APZ42_011966 (Luciferin 4-monooxygenase), Daphnia magna [A0A162SC54]

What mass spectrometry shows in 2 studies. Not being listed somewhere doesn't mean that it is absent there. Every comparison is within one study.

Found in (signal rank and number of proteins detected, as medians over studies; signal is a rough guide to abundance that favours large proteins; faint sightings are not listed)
• gut; #390 of 5000 (1 study)
• whole organism; #420 of 2300 (1 study)
• whole body; #1100 of 4400 (1 study)